Salt response of root microsomal proteins in the salt-sensitive wild rice Oryza australiensis accession Oa-D (1 to 292 of 584)

Seedlings of a salt-sensitive accession of Oryza australiensis, a wild rice endemic to Australia, were grown in hydroponics with 80 mM NaCl for 30 days or without salt. Microsomal membranes were isolated from whole roots. The species lacks a reference genome, so proteins are named after their matches in related Oryza species.

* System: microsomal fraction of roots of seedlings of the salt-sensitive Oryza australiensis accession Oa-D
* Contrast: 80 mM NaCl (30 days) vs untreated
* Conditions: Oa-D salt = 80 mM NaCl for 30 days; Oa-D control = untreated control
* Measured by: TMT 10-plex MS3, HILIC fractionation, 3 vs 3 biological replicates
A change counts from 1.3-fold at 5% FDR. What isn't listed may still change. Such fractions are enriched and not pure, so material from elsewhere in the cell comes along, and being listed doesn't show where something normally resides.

Of 2507 proteins tested, 243 were higher and 341 lower in “Oa-D salt” than in “Oa-D control”.

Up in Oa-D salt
* A0A0D3GCE6 – Starch synthase, chloroplastic/amyloplastic [10×, 3/3 agree]
* A0A0D3H139 – Germin-like protein [6.4×, 3/3 agree]
* A0A0E0NZW3 – Cupin type-1 domain-containing protein [6.4×, 3/3 agree]
* A0A0D3FF02 – Major facilitator superfamily (MFS) profile domain-containing protein [5.3×, 3/3 agree]
* A0A0E0L058 – GH18 domain-containing protein [4.9×, 3/3 agree]
* A0A0E0KW83 – Gnk2-homologous domain-containing protein [4.6×, 3/3 agree]
* OsI_12139 – Cupin type-1 domain-containing protein [4.2×, 3/3 agree]
* A0A0E0K3H8 – Aluminum-activated malate transporter [3.7×, 3/3 agree]
* A0A0D3FGV5 – Gnk2-homologous domain-containing protein [3.3×, 3/3 agree]
* A0A0E0MD48 – Dirigent protein [3.2×, 3/3 agree]
* A0A0E0DHB0 – Uncharacterized protein [3.2×, 3/3 agree]
* A0A0E0FGK2 – FAS1 domain-containing protein [3×, 3/3 agree]
* A0A0E0MFR0 – Bidirectional sugar transporter SWEET [2.9×, 3/3 agree]
* A0A0D3HC49 – WAT1-related protein [2.9×, 3/3 agree]
* A0A0E0K3T7 – Uncharacterized protein [2.8×, 3/3 agree]
* A0A0E0L0R6 – Lipoxygenase [2.8×, 3/3 agree]
* A0A0E0JI75 – Jacalin-type lectin domain-containing protein [2.8×, 3/3 agree]
* A0A0E0CSD6 – CCHC-type domain-containing protein [2.7×, 3/3 agree]
* OsI_13993 – Phytocyanin domain-containing protein [2.7×, 3/3 agree]
* Os01g0543100 – Peroxidase [2.6×, 3/3 agree]
* I1PE02 – SHSP domain-containing protein [2.6×, 3/3 agree]
* A0A0D3EUX8 – Phytocyanin domain-containing protein [2.5×, 3/3 agree]
* A0A0E0DPM8 – Lipoxygenase [2.5×, 3/3 agree]
* A0A0E0M3G9 – Glycosyltransferase [2.4×, 3/3 agree]
* A0A0D3EMM1 – Germin-like protein [2.4×, 3/3 agree]
* A0A0E0JSV5 – Auxin efflux carrier component [2.4×, 3/3 agree]
* A0A0E0DBR9 – Sucrose synthase [2.4×, 3/3 agree]
* A0A0E0CIL2 – Cupin type-1 domain-containing protein [2.3×, 3/3 agree]
* A0A0D3FCG2 – Sucrose synthase [2.3×, 3/3 agree]
* A0A0E0I686 – CASP-like protein [2.3×, 3/3 agree]
* A0A0E0GUU4 – Cupin type-1 domain-containing protein [2.2×, 3/3 agree]
* A0A0D3HDD5 – Cupin type-1 domain-containing protein [2.2×, 3/3 agree]
* A0A0E0JTT4 – Uncharacterized protein [2.2×, 3/3 agree]
* LOC127758678 – Peroxidase [2.2×, 3/3 agree]
* A0A0E0JGD5 – Germin-like protein [2.2×, 3/3 agree]
* A0A0E0EN55 – glycerophosphodiester phosphodiesterase [2.1×, 3/3 agree]
* A0A0E0LBG9 – GH18 domain-containing protein [2.1×, 3/3 agree]
* A0A0D3FQ81 – H15 domain-containing protein [2.1×, 3/3 agree]
* A0A0E0K3E6 – Dehydrin [2.1×, 3/3 agree]
* OP_Ba0089L24.36 – Uncharacterized protein [2.1×, 3/3 agree]
* A0A0E0LQL7 – L-gulonolactone oxidase [2×, 3/3 agree]
* A0A0E0DXQ2 – Jacalin-type lectin domain-containing protein [2×, 3/3 agree]
* A0A0E0L052 – GH18 domain-containing protein [2×, 3/3 agree]
* A0A0E0HHW0 – ATP synthase subunit beta [2×, 3/3 agree]
* A0A0E0G8J3 – Cytochrome P450 [2×, 3/3 agree]
* A0A0D3GS08 – X8 domain-containing protein [2×, 3/3 agree]
* A0A0E0JJR9 – 1,3-beta-glucan synthase [2×, 3/3 agree]
* I1PIK2 – RING-CH-type domain-containing protein [1.9×, 3/3 agree]
* A0A0E0LA26 – EF-hand domain-containing protein [1.9×, 3/3 agree]
* A0A0E0MNP0 – Bicarbonate transporter-like transmembrane domain-containing protein [1.9×, 3/3 agree]
* A0A0E0C6B0 – ATP synthase subunit beta [1.9×, 3/3 agree]
* OsI_35326 – ABC transporter domain-containing protein [1.9×, 3/3 agree]
* A0A0E0LWL3 – glycerophosphodiester phosphodiesterase [1.9×, 3/3 agree]
* A0A0E0DR74 – Peptidase A1 domain-containing protein [1.9×, 3/3 agree]
* A0A0E0LWZ9 – DUF599 domain-containing protein [1.9×, 3/3 agree]
* LOC127760289 – S-type anion channel SLAH2 [1.9×, 3/3 agree]
* A0A0E0LLS3 – Cysteine-rich receptor-like protein kinase 10 [1.9×, 3/3 agree]
* A0A0E0I5B9 – superoxide dismutase [1.9×, 3/3 agree]
* A0A0D3FP37 – Beta-glucosidase [1.8×, 3/3 agree]
* OsI_17163 – ABC transporter C family member 13 [1.8×, 3/3 agree]
* A0A0E0EXW1 – GH18 domain-containing protein [1.8×, 3/3 agree]
* A0A0E0KR05 – Chloride channel protein [1.8×, 3/3 agree]
* A0A0D3HQ62 – GH18 domain-containing protein [1.8×, 3/3 agree]
* Os02g0588500 – Os02g0588500 protein [1.8×, 3/3 agree]
* A0A0E0LQ67 – Phosphoinositide phospholipase C [1.8×, 3/3 agree]
* A0A0E0QA40 – Phytocyanin domain-containing protein [1.8×, 3/3 agree]
* A0A0E0LWJ9 – FAS1 domain-containing protein [1.8×, 3/3 agree]
* A0A0E0M391 – 4-hydroxy-7-methoxy-3-oxo-3,4-dihydro-2H-1,4-benzoxazin-2-yl glucosidebeta-D-glucosidase [1.8×, 3/3 agree]
* A0A0E0Q7M1 – Uncharacterized protein [1.8×, 3/3 agree]
* A0A0E0IA61 – FAS1 domain-containing protein [1.8×, 3/3 agree]
* A0A0E0M4U2 – Phytocyanin domain-containing protein [1.8×, 3/3 agree]
* A0A0D3H190 – Alpha-carbonic anhydrase domain-containing protein [1.8×, 3/3 agree]
* A0A0E0GVS8 – Major facilitator superfamily (MFS) profile domain-containing protein [1.7×, 3/3 agree]
* A0A0E0M331 – Auxin efflux carrier component [1.7×, 3/3 agree]
* A0A0E0K887 – FAS1 domain-containing protein [1.7×, 3/3 agree]
* A0A0E0KV96 – Germin-like protein [1.7×, 3/3 agree]
* A0A0E0H918 – Peroxidase [1.7×, 3/3 agree]
* A0A0E0MD41 – Dirigent protein [1.7×, 3/3 agree]
* A0A0E0M4C0 – Auxin efflux carrier family protein [1.7×, 3/3 agree]
* A0A0E0KAJ9 – Protein DETOXIFICATION [1.7×, 3/3 agree]
* A0A0E0GJ28 – Major facilitator superfamily (MFS) profile domain-containing protein [1.7×, 3/3 agree]
* A0A0D3H3W7 – Plastid lipid-associated protein/fibrillin conserved domain-containing protein [1.7×, 3/3 agree]
* Os02g0629400 – Os02g0629400 protein [1.7×, 3/3 agree]
* A0A0E0F6P5 – Peroxidase [1.7×, 3/3 agree]
* A0A0D3GLB8 – Major facilitator superfamily (MFS) profile domain-containing protein [1.7×, 3/3 agree]
* A0A0E0Q429 – Major facilitator superfamily (MFS) profile domain-containing protein [1.7×, 3/3 agree]
* A0A0E0PRD7 – 3-ketoacyl-CoA synthase [1.7×, 3/3 agree]
* A0A0E0M4W5 – Uncharacterized protein [1.7×, 3/3 agree]
* A0A0D3FXP6 – Leucine-rich repeat-containing N-terminal plant-type domain-containing protein [1.7×, 3/3 agree]
* A0A0E0KD80 – PH domain-containing protein [1.6×, 3/3 agree]
* A0A0E0JGC2 – Uncharacterized protein [1.6×, 3/3 agree]
* A0A0E0H1D8 – Potassium channel [1.6×, 3/3 agree]
* A0A0D3GVG1 – Late embryogenesis abundant protein LEA-2 subgroup domain-containing protein [1.6×, 3/3 agree]
* A0A0D3GLD4 – Dirigent protein [1.6×, 3/3 agree]
* A0A0E0NY66 – Serpin domain-containing protein [1.6×, 3/3 agree]
* A0A0E0DUP5 – E2 ubiquitin-conjugating enzyme [1.6×, 3/3 agree]
* A0A0D3GEE6 – DEP domain-containing protein [1.6×, 3/3 agree]
* A0A0E0JM18 – Peptidase A1 domain-containing protein [1.6×, 3/3 agree]
* A0A0E0KFQ7 – Protein DETOXIFICATION [1.6×, 3/3 agree]
* A0A0D3GMH0 – MD-2-related lipid-recognition domain-containing protein [1.6×, 3/3 agree]
* A0A0D3G6U2 – C2 domain-containing protein [1.6×, 3/3 agree]
* A0A0E0BZY1 – Uncharacterized protein [1.6×, 3/3 agree]
* A0A0E0K670 – Nudix hydrolase domain-containing protein [1.6×, 3/3 agree]
* A0A0E0CGI1 – Protein kinase domain-containing protein [1.6×, 3/3 agree]
* A0A0E0GXY5 – Vacuolar protein sorting-associated protein 41 homolog [1.5×, 3/3 agree]
* A0A0E0IIA9 – membrane alanyl aminopeptidase [1.5×, 3/3 agree]
* A0A0D3F5F8 – Protein kinase domain-containing protein [1.5×, 3/3 agree]
* A0A0E0LQC6 – Phosphatidylinositol-specific phospholipase C X domain-containing protein [1.5×, 3/3 agree]
* A0A0D3FGM2 – Uncharacterized protein [1.5×, 3/3 agree]
* orfB – ORFB protein [1.5×, 3/3 agree]
* OsI_36984 – VWFA domain-containing protein [1.5×, 3/3 agree]
* A0A0E0ENZ3 – monodehydroascorbate reductase (NADH) [1.5×, 3/3 agree]
* A0A0E0ERR3 – glucan endo-1,3-beta-D-glucosidase [1.5×, 3/3 agree]
* A0A0E0K8R2 – Uncharacterized protein [1.5×, 3/3 agree]
* A0A0E0QF97 – Cupin type-1 domain-containing protein [1.5×, 3/3 agree]
* A0A0E0E4C9 – ATP synthase subunit O, mitochondrial [1.5×, 3/3 agree]
* A0A0E0DHW6 – Ubiquinol oxidase [1.5×, 3/3 agree]
* LOC127778674 – C2 domain-containing protein [1.5×, 3/3 agree]
* OsI_11053 – GST N-terminal domain-containing protein [1.5×, 3/3 agree]
* OsI_10791 – Mitochondrial import inner membrane translocase subunit Tim21 [1.5×, 3/3 agree]
* A0A0E0JG16 – Salt stress root protein RS1 [1.5×, 3/3 agree]
* A0A0E0CZB8 – Uncharacterized protein [1.5×, 3/3 agree]
* A0A0E0M9M1 – Serine carboxypeptidase S28 family protein [1.5×, 3/3 agree]
* A0A0E0JL03 – Protein kinase domain-containing protein [1.5×, 3/3 agree]
* A0A0E0EIR1 – Cupin type-1 domain-containing protein [1.5×, 3/3 agree]
* A0A0D3FLZ8 – NusB/RsmB/TIM44 domain-containing protein [1.5×, 3/3 agree]
* A0A0E0DZW3 – Potassium channel [1.5×, 3/3 agree]
* Os06g0607000 – Os06g0607000 protein [1.5×, 3/3 agree]
* OsI_17255 – Ubiquinol oxidase [1.5×, 3/3 agree]
* A0A0D3H9Q0 – LysM domain-containing protein [1.5×, 3/3 agree]
* A0A0E0LPU9 – Protein kinase domain-containing protein [1.5×, 3/3 agree]
* A0A0E0JVF2 – Sucrose-phosphatase [1.5×, 3/3 agree]
* A0A0E0C8Z2 – Glutaredoxin-dependent peroxiredoxin [1.5×, 3/3 agree]
* A0A0E0GM25 – Cupin type-1 domain-containing protein [1.5×, 3/3 agree]
* A0A0E0L7D2 – Protein GPR107 [1.5×, 3/3 agree]
* A0A0D3EXD4 – Beta-glucosidase [1.5×, 3/3 agree]
* A0A0E0M0Z1 – cinnamyl-alcohol dehydrogenase [1.5×, 3/3 agree]
* A0A0E0CYE8 – EF-hand domain-containing protein [1.5×, 3/3 agree]
* A0A0E0L1V2 – Uncharacterized protein [1.5×, 3/3 agree]
* A0A0E0L6M5 – Nucleoside diphosphate kinase [1.5×, 3/3 agree]
* A0A0E0PSM0 – Major facilitator superfamily (MFS) profile domain-containing protein [1.4×, 3/3 agree]
* A0A0E0QJ71 – betaine-aldehyde dehydrogenase [1.4×, 3/3 agree]
* A0A0E0KSH4 – Trafficking protein particle complex subunit [1.4×, 3/3 agree]
* A0A0E0PZI7 – Uncharacterized protein [1.4×, 3/3 agree]
* A0A0E0L5R6 – FAS1 domain-containing protein [1.4×, 3/3 agree]
* A0A0E0LW05 – Protein DETOXIFICATION [1.4×, 3/3 agree]

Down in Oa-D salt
* OsI_19264 – Ribosomal protein L15 [3.9×, 3/3 agree]
* ABCG32 – ABC transporter G family member 32 [3.4×, 3/3 agree]
* A0A0E0K0U3 – Uncharacterized protein [3.3×, 3/3 agree]
* A0A0D3GIW9 – Major facilitator superfamily (MFS) profile domain-containing protein [3.2×, 3/3 agree]
* LOC127771418 – Potassium transporter [3.2×, 3/3 agree]
* A0A0E0KUU5 – Ribosomal protein L30 ferredoxin-like fold domain-containing protein [3.1×, 3/3 agree]
* A0A0E0JZN2 – Cytochrome P450 73A33 [3×, 3/3 agree]
* A0A0E0K4K2 – Peptidase A1 domain-containing protein [2.8×, 3/3 agree]
* A0A0E0LSM4 – Ribosomal protein L30 ferredoxin-like fold domain-containing protein [2.7×, 3/3 agree]
* A0A0E0D357 – Ribosomal protein L19 [2.6×, 3/3 agree]
* A0A0E0LNP0 – Uncharacterized protein [2.5×, 3/3 agree]
* A0A0D3F3P9 – 60S ribosomal protein L27 [2.5×, 3/3 agree]
* A0A0E0ETM3 – 60S ribosomal protein L7a [2.5×, 3/3 agree]
* A0A0D3GSD4 – Major facilitator superfamily (MFS) profile domain-containing protein [2.5×, 3/3 agree]
* A0A0E0KA10 – STAS domain-containing protein [2.4×, 3/3 agree]
* A0A0E0JXD4 – hydroperoxide dehydratase [2.4×, 3/3 agree]
* A0A0E0J541 – Uncharacterized protein [2.4×, 3/3 agree]
* A0A0E0NHM8 – CCHC-type domain-containing protein [2.4×, 3/3 agree]
* A0A0E0KDJ3 – Large ribosomal subunit protein uL15/eL18 domain-containing protein [2.3×, 3/3 agree]
* OsI_15569 – 60S ribosomal protein L35 [2.2×, 3/3 agree]
* A0A0E0ELY5 – Ribosomal protein L34e [2.2×, 3/3 agree]
* LOC127784144 – Uncharacterized protein [2.2×, 3/3 agree]
* A0A0E0MQ37 – AAA+ ATPase domain-containing protein [2.2×, 3/3 agree]
* A0A0D3HGP6 – 60S ribosomal protein L27 [2.2×, 3/3 agree]
* A0A0E0M1V4 – Cytochrome P450 [2.2×, 3/3 agree]
* OsI_05282 – RRM domain-containing protein [2.1×, 3/3 agree]
* A0A0D3GL25 – HMG box domain-containing protein [2.1×, 3/3 agree]
* A0A0E0KYN0 – Large ribosomal subunit protein uL15/eL18 domain-containing protein [2.1×, 3/3 agree]
* A0A0E0KEX6 – Large ribosomal subunit protein uL15/eL18 domain-containing protein [2.1×, 3/3 agree]
* OsI_10661 – Peroxidase [2.1×, 3/3 agree]
* A0A0E0CS20 – Glabrous enhancer-binding protein-like DBD domain-containing protein [2.1×, 3/3 agree]
* A0A0D3GTF9 – Large ribosomal subunit protein uL15/eL18 domain-containing protein [2×, 3/3 agree]
* A0A0E0P1H6 – Uncharacterized protein [2×, 3/3 agree]
* A0A0E0MRJ4 – Uncharacterized protein [2×, 3/3 agree]
* A0A0E0LCG5 – Ribosomal protein L5 C-terminal domain-containing protein [2×, 3/3 agree]
* A0A0E0FT82 – 60S ribosomal protein L18a [2×, 3/3 agree]
* A0A0E0N004 – Potassium channel [2×, 3/3 agree]
* A0A0E0KC94 – Serine/arginine-rich splicing factor RS2Z32 [2×, 3/3 agree]
* A0A0E0LPQ5 – Large ribosomal subunit protein uL15/eL18 domain-containing protein [2×, 3/3 agree]
* LOC127782605 – Uncharacterized protein [2×, 3/3 agree]
* A0A0E0INB9 – SAM-dependent MTase RsmB/NOP-type domain-containing protein [2×, 3/3 agree]
* A0A0D3FVA8 – Dolichyl-diphosphooligosaccharide--protein glycosyltransferase subunit DAD1 [2×, 3/3 agree]
* A0A0E0L5I9 – Dynamin-type G domain-containing protein [1.9×, 3/3 agree]
* A0A0E0L9V1 – BURP domain-containing protein [1.9×, 3/3 agree]
* A0A0D3F266 – peptidylprolyl isomerase [1.9×, 3/3 agree]
* A0A0E0LTJ3 – Chloride channel protein [1.9×, 3/3 agree]
* A0A0E0JDX3 – Peptide transporter [1.9×, 3/3 agree]
* A0A0E0Q390 – Uncharacterized protein [1.9×, 3/3 agree]
* A0A0E0EV35 – Dynamin-type G domain-containing protein [1.9×, 3/3 agree]
* A0A0E0K8M2 – 60S ribosomal protein L21 [1.9×, 3/3 agree]
* A0A0E0MAJ8 – Uncharacterized protein [1.9×, 3/3 agree]
* A0A0E0JQ87 – RanBP2-type domain-containing protein [1.9×, 3/3 agree]
* A0A0E0DIG5 – non-specific serine/threonine protein kinase [1.9×, 3/3 agree]
* A0A0E0N864 – Cytochrome b5 heme-binding domain-containing protein [1.9×, 3/3 agree]
* LOC127769300 – Peroxidase [1.9×, 3/3 agree]
* A0A0D3ES83 – 60S ribosomal protein L18a [1.9×, 3/3 agree]
* A0A0E0L9Y4 – dynamin GTPase [1.8×, 3/3 agree]
* A0A0E0EG26 – RRM domain-containing protein [1.8×, 3/3 agree]
* A0A0D3FN78 – Dynamin-related protein 1C [1.8×, 3/3 agree]
* A0A0E0MCV3 – Ribosomal protein L3 [1.8×, 3/3 agree]
* A0A0E0CI08 – hydroperoxide dehydratase [1.8×, 3/3 agree]
* OsI_21251 – Histone H4 deacetylase [1.8×, 3/3 agree]
* A0A0E0G817 – RRM domain-containing protein [1.8×, 3/3 agree]
* A0A0E0LZY1 – Glycosyltransferase [1.8×, 3/3 agree]
* A0A0E0FY68 – DEK-C domain-containing protein [1.8×, 3/3 agree]
* A0A0D3GKG2 – Uncharacterized protein [1.8×, 3/3 agree]
* A0A0E0DYV9 – NADH:flavin oxidoreductase/NADH oxidase N-terminal domain-containing protein [1.7×, 3/3 agree]
* Os06g0661900 – Os06g0661900 protein [1.7×, 3/3 agree]
* A0A0D3GUW2 – Uncharacterized protein [1.7×, 3/3 agree]
* A0A0E0KYI1 – 1-aminocyclopropane-1-carboxylate oxidase [1.7×, 3/3 agree]
* A0A0E0E8I1 – Uncharacterized protein [1.7×, 3/3 agree]
* A0A0E0J3L7 – H/ACA ribonucleoprotein complex subunit [1.7×, 3/3 agree]
* LOC127779862 – Protein RER1 [1.7×, 3/3 agree]
* A0A0E0CE27 – 18 kDa Sin3-associated polypeptide [1.7×, 3/3 agree]
* A0A0D3HVS9 – Uncharacterized protein [1.7×, 3/3 agree]
* A0A0E0K521 – dynamin GTPase [1.7×, 3/3 agree]
* A0A0D3F003 – rRNA adenine N(6)-methyltransferase [1.7×, 3/3 agree]
* A0A0E0MGE4 – Chalcone synthase [1.7×, 3/3 agree]
* A0A0D3H8K5 – Peptidylprolyl isomerase [1.7×, 3/3 agree]
* A0A0E0IT66 – 60S ribosomal protein L21 [1.7×, 3/3 agree]
* A0A0E0EZY5 – Cytochrome b5 heme-binding domain-containing protein [1.7×, 3/3 agree]
* A0A0E0ML43 – Uncharacterized protein [1.7×, 3/3 agree]
* A0A0E0K470 – AB hydrolase-1 domain-containing protein [1.7×, 3/3 agree]
* A0A0D3HVU3 – Uncharacterized protein [1.7×, 3/3 agree]
* A0A0E0M2Y2 – Uncharacterized protein [1.7×, 3/3 agree]
* LOC127778855 – Peroxidase [1.7×, 3/3 agree]
* A0A0E0HX05 – Uncharacterized protein [1.7×, 3/3 agree]
* A0A0D3FXQ5 – Sialyltransferase-like protein [1.7×, 3/3 agree]
* A0A0E0L8R8 – Carboxypeptidase [1.7×, 3/3 agree]
* A0A0E0QV57 – Uncharacterized protein [1.7×, 3/3 agree]
* A0A0E0MXI1 – Pre-mRNA-processing protein 40A [1.7×, 3/3 agree]
* A0A0E0KJ27 – Strictosidine synthase conserved region domain-containing protein [1.7×, 3/3 agree]
* A0A0E0DL95 – P-type Ca(2+) transporter [1.7×, 3/3 agree]
* A0A0E0GVY9 – PUM-HD domain-containing protein [1.7×, 3/3 agree]
* A0A0E0IL47 – ABC transporter domain-containing protein [1.7×, 3/3 agree]
* A0A0E0MSC8 – FACT complex subunit SSRP1 [1.7×, 3/3 agree]
* A0A0D3G3G1 – Tubulin gamma chain [1.7×, 3/3 agree]
* A0A0E0KXL9 – Cytochrome b5 heme-binding domain-containing protein [1.6×, 3/3 agree]
* A0A0E0M319 – UDP-glucuronate 4-epimerase [1.6×, 3/3 agree]
* A0A0E0KNI8 – MPN domain-containing protein [1.6×, 3/3 agree]
* A0A0D3G8L1 – 60S ribosomal protein L36 [1.6×, 3/3 agree]
* A0A0E0MJB0 – Peptidase C14 caspase domain-containing protein [1.6×, 3/3 agree]
* A0A0E0HNX9 – Trichome birefringence-like N-terminal domain-containing protein [1.6×, 3/3 agree]
* A0A0E0JGU0 – SUN domain-containing protein [1.6×, 3/3 agree]
* A0A0D3GGK3 – Glycosyltransferase 61 catalytic domain-containing protein [1.6×, 3/3 agree]
* A0A0E0D7H7 – non-specific serine/threonine protein kinase [1.6×, 3/3 agree]
* A0A0D3EJE9 – KOW domain-containing protein [1.6×, 3/3 agree]
* A0A0E0LCP7 – EF-hand domain-containing protein [1.6×, 3/3 agree]
* A0A0E0JHC3 – Acyl transferase 4 [1.6×, 3/3 agree]
* A0A0E0KAP9 – Glutamine synthetase [1.6×, 3/3 agree]
* A0A0E0KG15 – DEK-C domain-containing protein [1.6×, 3/3 agree]
* A0A0E0R8T8 – Uncharacterized protein [1.6×, 3/3 agree]
* A0A0E0MJK2 – Long-chain-fatty-acid--CoA ligase [1.6×, 3/3 agree]
* A0A0E0MAG4 – Proline dehydrogenase [1.6×, 3/3 agree]
* SC34 – Large ribosomal subunit protein uL16z [1.6×, 3/3 agree]
* A0A0E0KKB8 – AAA+ ATPase domain-containing protein [1.6×, 3/3 agree]
* A0A0E0LHU3 – Large ribosomal subunit protein uL4 C-terminal domain-containing protein [1.6×, 3/3 agree]
* Ogl11g0082B12_4 – Hypothetical_protein [1.6×, 3/3 agree]
* LOC127774366 – Sulfhydryl oxidase [1.6×, 3/3 agree]
* A0A0D3FU76 – FACT complex subunit [1.6×, 3/3 agree]
* A0A0D3G2M7 – P-type Ca(2+) transporter [1.6×, 3/3 agree]
* A0A0E0LNS7 – Cytochrome P450 [1.6×, 3/3 agree]
* Os05g0555800 – Os05g0555800 protein [1.6×, 3/3 agree]
* A0A0E0MPM4 – Uncharacterized protein [1.6×, 3/3 agree]
* A0A0E0C4Y4 – Cytochrome P450 [1.6×, 3/3 agree]
* PURA – Multifunctional fusion protein [1.5×, 3/3 agree]
* A0A0E0CLS8 – Alkaline/neutral invertase [1.5×, 3/3 agree]
* A0A0E0NLV7 – Ribosomal protein L35A [1.5×, 3/3 agree]
* A0A0E0LDD8 – SNU114 homolog [1.5×, 3/3 agree]
* A0A0E0CZK3 – Cytochrome c-552/DMSO reductase-like haem-binding domain-containing protein [1.5×, 3/3 agree]
* A0A0E0DZU6 – dynamin GTPase [1.5×, 3/3 agree]
* A0A0E0IUP7 – procollagen-proline 4-dioxygenase [1.5×, 3/3 agree]
* A0A0D3HX79 – AAA+ ATPase domain-containing protein [1.5×, 3/3 agree]
* A0A0E0I7I5 – Transmembrane 9 superfamily member [1.5×, 3/3 agree]
* A0A0D3EL30 – Esterase [1.5×, 3/3 agree]
* A0A0D3GC72 – Oligopeptide transporter [1.5×, 3/3 agree]
* A0A0E0I928 – NADPH--cytochrome P450 reductase [1.5×, 3/3 agree]
* A0A0E0CPW1 – Histone H4 [1.5×, 3/3 agree]
* A0A0E0C0P5 – Glucosidase 2 subunit beta [1.5×, 3/3 agree]
* A0A0D3G2Y5 – S-adenosylmethionine synthase [1.5×, 3/3 agree]
* A0A0E0KDK6 – Ribosomal protein L22e [1.5×, 3/3 agree]
* A0A0E0P7P8 – Cysteine proteinase inhibitor [1.5×, 3/3 agree]
* A0A0E0CLW2 – SAC domain-containing protein [1.5×, 3/3 agree]
* UXS-2 – Os01g0315800 protein [1.5×, 3/3 agree]
* A0A0D3GLG3 – OBG-type G domain-containing protein [1.5×, 3/3 agree]
* A0A0E0JZB6 – Uncharacterized protein [1.5×, 3/3 agree]

Salt raises germin-like and cupin-domain proteins, lipoxygenases, sucrose synthase, a SWEET sugar transporter and two MFS-family carriers, although two other MFS carriers fall. Many large-subunit ribosomal proteins fall, together with a potassium transporter and an ABCG transporter, which fits reduced growth in this sensitive accession. Ribosomes in this crude membrane fraction are mostly ER-bound, so their decline may partly reflect changes in ER association as well as in total ribosome content.